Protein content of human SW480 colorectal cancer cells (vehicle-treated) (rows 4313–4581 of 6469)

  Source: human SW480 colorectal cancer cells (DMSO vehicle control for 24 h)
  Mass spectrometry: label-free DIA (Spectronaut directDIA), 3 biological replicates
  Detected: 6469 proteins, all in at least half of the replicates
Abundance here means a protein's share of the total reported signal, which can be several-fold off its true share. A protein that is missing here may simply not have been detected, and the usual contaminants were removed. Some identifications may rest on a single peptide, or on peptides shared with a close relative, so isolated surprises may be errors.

rank	gene	protein name	abundance (ppm)	seen in
4313	RBIS	Ribosomal biogenesis factor	21	3/3
4314	ATP6V1H	V-type proton ATPase subunit H	21	3/3
4315	PPT1	Palmitoyl-protein thioesterase 1	21	3/3
4316	NGLY1	Peptide-N(4)-(N-acetyl-beta-glucosaminyl)asparagine amidase	21	3/3
4317	SIRT1	NAD-dependent protein deacetylase sirtuin-1	21	3/3
4318	TTC5	Tetratricopeptide repeat protein 5	21	3/3
4319	BLM	RecQ-like DNA helicase BLM	21	3/3
4320	MCM3AP	Germinal-center associated nuclear protein	21	3/3
4321	PRPF18	Pre-mRNA-splicing factor 18	21	3/3
4322	EPN1	Epsin-1	21	3/3
4323	ARAP1	Arf-GAP with Rho-GAP domain, ANK repeat and PH domain-containing protein 1	21	3/3
4324	CCNYL1	Cyclin-Y-like protein 1	21	3/3
4325	CHAC2	Glutathione-specific gamma-glutamylcyclotransferase 2	21	3/3
4326	RHOG	Rho-related GTP-binding protein RhoG	21	3/3
4327	CLDN1	Claudin-1	21	2/3
4328	SYVN1	E3 ubiquitin-protein ligase synoviolin	21	2/3
4329	COG1	Conserved oligomeric Golgi complex subunit 1	21	3/3
4330	VPS53	Vacuolar protein sorting-associated protein 53 homolog	21	3/3
4331	NMD3	60S ribosomal export protein NMD3	21	3/3
4332	MTFP1	Mitochondrial fission process protein 1	21	3/3
4333	PPIL2	RING-type E3 ubiquitin-protein ligase PPIL2	21	3/3
4334	FNDC3A	Fibronectin type-III domain-containing protein 3A	21	3/3
4335	PSRC1	Proline/serine-rich coiled-coil protein 1	21	3/3
4336	DNAJB2	DnaJ homolog subfamily B member 2	21	3/3
4337	ANAPC4	Anaphase-promoting complex subunit 4	21	3/3
4338	ATAD3B	ATPase family AAA domain-containing protein 3B	21	3/3
4339	MRPL9	Large ribosomal subunit protein bL9m	21	3/3
4340	GTF2H3	General transcription factor IIH subunit 3	21	3/3
4341	RETSAT	All-trans-retinol 13,14-reductase	21	3/3
4342	SNUPN	Snurportin-1	21	3/3
4343	GZMB	Granzyme B	21	2/3
4344	MGA	MAX gene-associated protein	21	3/3
4345	LGMN	Legumain	21	3/3
4346	CLN5	Bis(monoacylglycero)phosphate synthase CLN5	20	2/3
4347	ZNF24	Zinc finger protein 24	20	3/3
4348	RIOK3	Serine/threonine-protein kinase RIO3	20	3/3
4349	TBC1D4	TBC1 domain family member 4	20	3/3
4350	DCAF16	DDB1- and CUL4-associated factor 16	20	3/3
4351	SELENBP1	Methanethiol oxidase	20	3/3
4352	KIF3B	Kinesin-like protein KIF3B	20	3/3
4353	SIPA1	Signal-induced proliferation-associated protein 1	20	3/3
4354	CLIP1	CAP-Gly domain-containing linker protein 1	20	3/3
4355	ASAP2	Arf-GAP with SH3 domain, ANK repeat and PH domain-containing protein 2	20	3/3
4356	GATAD2B	Transcriptional repressor p66-beta	20	3/3
4357	RAB3B	Ras-related protein Rab-3B	20	2/3
4358	NABP2	SOSS complex subunit B1	20	2/3
4359	MOSPD1	Motile sperm domain-containing protein 1	20	2/3
4360	TXNL4A	Thioredoxin-like protein 4A	20	3/3
4361	RPS19BP1	Active regulator of SIRT1	20	3/3
4362	CLEC16A	Protein CLEC16A	20	3/3
4363	PHACTR4	Phosphatase and actin regulator 4	20	3/3
4364	SLC9A6	Sodium/hydrogen exchanger 6	20	3/3
4365	CCDC92	Coiled-coil domain-containing protein 92	20	2/3
4366	CHEK1	Serine/threonine-protein kinase Chk1	20	3/3
4367	MRPS14	Small ribosomal subunit protein uS14m	20	3/3
4368	BTAF1	TATA-binding protein-associated factor 172	20	3/3
4369	TRAPPC9	Trafficking protein particle complex subunit 9	20	3/3
4370	UROD	Uroporphyrinogen decarboxylase	20	3/3
4371	PRAG1	Inactive tyrosine-protein kinase PRAG1	20	3/3
4372	CWC15	Spliceosome-associated protein CWC15 homolog	20	3/3
4373	HABP4	Intracellular hyaluronan-binding protein 4	20	3/3
4374	ARID1A	AT-rich interactive domain-containing protein 1A	20	3/3
4375	TBC1D17	TBC1 domain family member 17	20	2/3
4376	ITSN2	Intersectin-2	20	3/3
4377	CCDC85A	Coiled-coil domain-containing protein 85A	20	2/3
4378	CDK16	Cyclin-dependent kinase 16	20	3/3
4379	BCL2L13	Bcl-2-like protein 13	20	3/3
4380	GRPEL2	GrpE protein homolog 2, mitochondrial	20	3/3
4381	DMAC2	Distal membrane-arm assembly complex protein 2	20	3/3
4382	ADISSP	Adipose-secreted signaling protein	20	3/3
4383	YIF1B	Protein YIF1B	20	3/3
4384	LRRC42	Leucine-rich repeat-containing protein 42	20	3/3
4385	HDHD3	Haloacid dehalogenase-like hydrolase domain-containing protein 3	20	3/3
4386	CTDSPL2	CTD small phosphatase-like protein 2	20	3/3
4387	DUSP23	Dual specificity protein phosphatase 23	20	3/3
4388	DAG1	Dystroglycan 1	20	3/3
4389	CCDC85C	Coiled-coil domain-containing protein 85C	20	3/3
4390	GNAO1	Guanine nucleotide-binding protein G(o) subunit alpha	20	3/3
4391	SLC39A10	Zinc transporter ZIP10	20	3/3
4392	CNOT6	CCR4-NOT transcription complex subunit 6	20	3/3
4393	TIMM17B	Mitochondrial import inner membrane translocase subunit Tim17-B	20	3/3
4394	METTL17	Ribosome assembly protein METTL17, mitochondrial	20	3/3
4395	DNMBP	Dynamin-binding protein	20	3/3
4396	POLR2G	DNA-directed RNA polymerase II subunit RPB7	20	3/3
4397	PTRH1	Peptidyl-tRNA hydrolase	20	3/3
4398	ACYP2	Acylphosphatase	20	3/3
4399	YBEY	Endoribonuclease YbeY	20	3/3
4400	TRAF2	TNF receptor-associated factor 2	20	3/3
4401	UPF3B	Regulator of nonsense transcripts 3B	20	3/3
4402	MRPS21	Small ribosomal subunit protein bS21m	20	3/3
4403	ZNF385A	Zinc finger protein 385A	20	2/3
4404	PYCR3	Pyrroline-5-carboxylate reductase 3	20	3/3
4405	TMEM41B	Transmembrane protein 41B	20	3/3
4406	SPG7	Mitochondrial inner membrane m-AAA protease component paraplegin	20	3/3
4407	ITM2B	Integral membrane protein 2B	20	3/3
4408	PUM2	Pumilio homolog 2	20	3/3
4409	ISY1	Pre-mRNA-splicing factor ISY1 homolog	20	3/3
4410	PIP4K2A	Phosphatidylinositol 5-phosphate 4-kinase type-2 alpha	20	3/3
4411	RGS3	Regulator of G-protein signaling 3	20	2/3
4412	NEDD4	E3 ubiquitin-protein ligase NEDD4	20	3/3
4413	GPATCH8	G patch domain-containing protein 8	20	3/3
4414	FCF1	rRNA-processing protein FCF1 homolog	20	2/3
4415	UQCC2	Ubiquinol-cytochrome c reductase complex assembly factor 2	20	2/3
4416	APTX	Aprataxin	20	3/3
4417	SNCG	Gamma-synuclein	20	3/3
4418	ZNF687	Zinc finger protein 687	20	3/3
4419	GATD1	Glutamine amidotransferase-like class 1 domain-containing protein 1	20	2/3
4420	SMAD2	Mothers against decapentaplegic homolog 2	20	3/3
4421	GPATCH4	G patch domain-containing protein 4	20	3/3
4422	H6PD	GDH/6PGL endoplasmic bifunctional protein	20	3/3
4423	NKD1	Protein naked cuticle homolog 1	20	3/3
4424	UXS1	UDP-glucuronic acid decarboxylase 1	20	3/3
4425	BRD7	Bromodomain-containing protein 7	20	3/3
4426	TRAM1	Translocating chain-associated membrane protein 1	20	3/3
4427	MRPS34	Small ribosomal subunit protein mS34	20	3/3
4428	MIOS	GATOR2 complex protein MIOS	20	3/3
4429	SDCBP	Syntenin-1	20	3/3
4430	KIF23	Kinesin-like protein KIF23	20	3/3
4431	FOCAD	Focadhesin	20	3/3
4432	CENPH	Centromere protein H	20	3/3
4433	MT-ND5	NADH-ubiquinone oxidoreductase chain 5	20	3/3
4434	SCAF8	SR-related and CTD-associated factor 8	20	3/3
4435	AMFR	E3 ubiquitin-protein ligase AMFR	20	3/3
4436	CAV1	Caveolin-1	20	2/3
4437	RIN1	Ras and Rab interactor 1	20	3/3
4438	TMEM177	Transmembrane protein 177	20	3/3
4439	IRAK4	Interleukin-1 receptor-associated kinase 4	20	3/3
4440	ZNF787	Zinc finger protein 787	20	3/3
4441	GNG5	Guanine nucleotide-binding protein G(I)/G(S)/G(O) subunit gamma-5	20	3/3
4442	ZC3H8	Zinc finger CCCH domain-containing protein 8	20	3/3
4443	FOLR1	Folate receptor alpha	20	2/3
4444	MUL1	Mitochondrial ubiquitin ligase activator of NFKB 1	19	2/3
4445	FAM20B	Glycosaminoglycan xylosylkinase	19	3/3
4446	KNTC1	Kinetochore-associated protein 1	19	3/3
4447	RNF123	E3 ubiquitin-protein ligase RNF123	19	3/3
4448	DES	Desmin	19	3/3
4449	NMNAT1	Nicotinamide/nicotinic acid mononucleotide adenylyltransferase 1	19	3/3
4450	PDZD11	PDZ domain-containing protein 11	19	3/3
4451	PTPRJ	Receptor-type tyrosine-protein phosphatase eta	19	3/3
4452	TAF1	Transcription initiation factor TFIID subunit 1	19	2/3
4453	LPIN3	Phosphatidate phosphatase LPIN3	19	3/3
4454	CAAP1	Caspase activity and apoptosis inhibitor 1	19	3/3
4455	NSMCE3	Non-structural maintenance of chromosomes element 3 homolog	19	3/3
4456	EPPK1	Epiplakin	19	3/3
4457	S100A6	Protein S100-A6	19	3/3
4458	GTF2H1	General transcription factor IIH subunit 1	19	3/3
4459	DOK1	Docking protein 1	19	2/3
4460	HIP1R	Huntingtin-interacting protein 1-related protein	19	3/3
4461	PCYOX1L	Prenylcysteine oxidase 1-like	19	3/3
4462	SLC25A20	Mitochondrial carnitine/acylcarnitine carrier protein	19	3/3
4463	SPINT1	Kunitz-type protease inhibitor 1	19	2/3
4464	TMEM126A	Transmembrane protein 126A	19	3/3
4465	HMBS	Porphobilinogen deaminase	19	3/3
4466	EHBP1L1	EH domain-binding protein 1-like protein 1	19	3/3
4467	LDLR	Low-density lipoprotein receptor	19	3/3
4468	PHKA1	Phosphorylase b kinase regulatory subunit alpha, skeletal muscle isoform	19	3/3
4469	NDUFA11	NADH dehydrogenase [ubiquinone] 1 alpha subcomplex subunit 11	19	3/3
4470	HPS6	BLOC-2 complex member HPS6	19	3/3
4471	MITF	Microphthalmia-associated transcription factor	19	3/3
4472	SEC22A	Vesicle-trafficking protein SEC22a	19	3/3
4473	LIN37	Protein lin-37 homolog	19	3/3
4474	TENT4B	Terminal nucleotidyltransferase 4B	19	3/3
4475	VEGFB	Vascular endothelial growth factor B	19	2/3
4476	CTTNBP2NL	CTTNBP2 N-terminal-like protein	19	3/3
4477	CWC25	Pre-mRNA-splicing factor CWC25 homolog	19	3/3
4478	PPHLN1	Periphilin-1	19	3/3
4479	ATAD5	ATPase family AAA domain-containing protein 5	19	3/3
4480	SOAT1	Sterol O-acyltransferase 1	19	3/3
4481	NDUFA7	NADH dehydrogenase [ubiquinone] 1 alpha subcomplex subunit 7	19	3/3
4482	MAEA	E3 ubiquitin-protein transferase MAEA	19	3/3
4483	TLE1	Transducin-like enhancer protein 1	19	3/3
4484	NUF2	Kinetochore protein Nuf2	19	3/3
4485	GCC1	GRIP and coiled-coil domain-containing protein 1	19	3/3
4486	GTPBP6	Putative GTP-binding protein 6	19	3/3
4487	RPP14	Ribonuclease P protein subunit p14	19	2/3
4488	TRPV2	Transient receptor potential cation channel subfamily V member 2	19	3/3
4489	PRMT7	Protein arginine N-methyltransferase 7	19	3/3
4490	CDKN2AIPNL	CDKN2AIP N-terminal-like protein	19	2/3
4491	TMEM201	Transmembrane protein 201	19	3/3
4492	NUDT9	ADP-ribose pyrophosphatase, mitochondrial	19	3/3
4493	OGFOD3	2-oxoglutarate and iron-dependent oxygenase domain-containing protein 3	19	3/3
4494	SNX9	Sorting nexin-9	19	3/3
4495	CEP78	Centrosomal protein of 78 kDa	19	3/3
4496	RSBN1L	Lysine-specific demethylase RSBN1L	19	3/3
4497	CCNK	Cyclin-K	19	3/3
4498	TRMT61B	tRNA (adenine(58)-N(1))-methyltransferase, mitochondrial	19	3/3
4499	DPCD	Protein DPCD	19	3/3
4500	RELB	Transcription factor RelB	19	3/3
4501	YTHDC1	YTH domain-containing protein 1	19	3/3
4502	ZBTB21	Zinc finger and BTB domain-containing protein 21	19	3/3
4503	TNS3	Tensin-3	19	3/3
4504	ALKBH7	Alpha-ketoglutarate-dependent dioxygenase alkB homolog 7, mitochondrial	19	2/3
4505	PPP3CC	Serine/threonine-protein phosphatase 2B catalytic subunit gamma isoform	19	3/3
4506	CAPN5	Calpain-5	19	3/3
4507	JTB	Protein JTB	19	2/3
4508	USP48	Ubiquitin carboxyl-terminal hydrolase 48	19	3/3
4509	DOCK1	Dedicator of cytokinesis protein 1	19	3/3
4510	TAF12	Transcription initiation factor TFIID subunit 12	19	3/3
4511	CLP1	Polyribonucleotide 5'-hydroxyl-kinase Clp1	19	3/3
4512	ATXN2	Ataxin-2	19	3/3
4513	RAPGEF6	Rap guanine nucleotide exchange factor 6	19	3/3
4514	ARSL	Arylsulfatase L	19	2/3
4515	CHCHD6	MICOS complex subunit MIC25	19	3/3
4516	CEP20	Centrosomal protein 20	19	2/3
4517	A0A1W2PRB8	DUF1907 domain-containing protein	19	3/3
4518	RPF1	Ribosome production factor 1	19	3/3
4519	H0YIV9	Glutamyl-tRNA(Gln) amidotransferase subunit C, mitochondrial	19	2/3
4520	RPRD2	Regulation of nuclear pre-mRNA domain-containing protein 2	19	3/3
4521	CISD1	CDGSH iron-sulfur domain-containing protein 1	19	3/3
4522	EEF1AKMT4/EEF1AKMT4-ECE2	EEF1A lysine methyltransferase 4	19	2/3
4523	NBN	Nibrin	19	3/3
4524	TDP2	Tyrosyl-DNA phosphodiesterase 2	19	3/3
4525	ARHGAP27	Rho GTPase-activating protein 27	19	3/3
4526	MTFR1	Mitochondrial fission regulator 1	19	3/3
4527	B3GAT3	Galactosylgalactosylxylosylprotein 3-beta-glucuronosyltransferase 3	19	3/3
4528	TACC3	Transforming acidic coiled-coil-containing protein 3	19	3/3
4529	LSM14A	Protein LSM14 homolog A	19	3/3
4530	BAP1	Ubiquitin carboxyl-terminal hydrolase BAP1	19	3/3
4531	TRADD	Tumor necrosis factor receptor type 1-associated DEATH domain protein	19	3/3
4532	ARMT1	Damage-control phosphatase ARMT1	19	3/3
4533	TBC1D23	TBC1 domain family member 23	19	3/3
4534	GRK6	G protein-coupled receptor kinase 6	19	3/3
4535	CRIP1	Cysteine-rich protein 1	19	3/3
4536	CBX2	Chromobox protein homolog 2	19	3/3
4537	POLG2	DNA polymerase subunit gamma-2	19	3/3
4538	MARCHF5	E3 ubiquitin-protein ligase MARCHF5	19	3/3
4539	PIEZO1	Piezo-type mechanosensitive ion channel component 1	19	3/3
4540	PRKAB1	5'-AMP-activated protein kinase subunit beta-1	19	3/3
4541	PHF10	PHD finger protein 10	19	3/3
4542	FNTB	Protein farnesyltransferase subunit beta	19	3/3
4543	RAI14	Ankycorbin	19	3/3
4544	MAP3K7	Mitogen-activated protein kinase kinase kinase 7	19	3/3
4545	SCLY	Selenocysteine lyase	19	3/3
4546	LONP2	Lon protease homolog 2, peroxisomal	18	3/3
4547	HEATR6	HEAT repeat-containing protein 6	18	3/3
4548	RIPK2	Receptor-interacting serine/threonine-protein kinase 2	18	2/3
4549	MAP3K3	Mitogen-activated protein kinase kinase kinase 3	18	2/3
4550	SPG11	Spatacsin	18	3/3
4551	SECISBP2	Selenocysteine insertion sequence-binding protein 2	18	3/3
4552	FOXRED1	FAD-dependent oxidoreductase domain-containing protein 1	18	3/3
4553	MED15	Mediator of RNA polymerase II transcription subunit 15	18	3/3
4554	TSPAN4	Tetraspanin-4	18	3/3
4555	ZNF622	Cytoplasmic 60S subunit biogenesis factor ZNF622	18	3/3
4556	KIF1B	Kinesin-like protein KIF1B	18	3/3
4557	MKRN2	E3 ubiquitin-protein ligase makorin-2	18	3/3
4558	RC3H1	Roquin-1	18	3/3
4559	UTP3	Something about silencing protein 10	18	3/3
4560	NCAPH2	Condensin-2 complex subunit H2	18	2/3
4561	NR2C2	Nuclear receptor subfamily 2 group C member 2	18	3/3
4562	MASTL	Serine/threonine-protein kinase greatwall	18	3/3
4563	MOCS3	Adenylyltransferase and sulfurtransferase MOCS3	18	3/3
4564	MFF	Mitochondrial fission factor	18	3/3
4565	COIL	Coilin	18	3/3
4566	MAZ	Myc-associated zinc finger protein	18	3/3
4567	FSD1L	FSD1-like protein	18	2/3
4568	PPT2	HCG1999928, isoform CRA_a	18	2/3
4569	NHERF2	Na(+)/H(+) exchange regulatory cofactor NHE-RF2	18	3/3
4570	NDUFB8	NADH dehydrogenase [ubiquinone] 1 beta subcomplex subunit 8, mitochondrial	18	2/3
4571	CHD6	Chromodomain-helicase-DNA-binding protein 6	18	3/3
4572	DHX33	ATP-dependent RNA helicase DHX33	18	3/3
4573	NXT1	NTF2-related export protein 1	18	3/3
4574	STK11IP	Serine/threonine-protein kinase 11-interacting protein	18	3/3
4575	UBE2G2	Ubiquitin-conjugating enzyme E2 G2	18	2/3
4576	TIMM17A	Mitochondrial import inner membrane translocase subunit Tim17-A	18	3/3
4577	WRN	Bifunctional 3'-5' exonuclease/ATP-dependent helicase WRN	18	3/3
4578	BPHL	Serine hydrolase BPHL	18	3/3
4579	NSD2	Histone-lysine N-methyltransferase NSD2	18	3/3
4580	SRBD1	S1 RNA-binding domain-containing protein 1	18	3/3
4581	TAOK1	Serine/threonine-protein kinase TAO1	18	3/3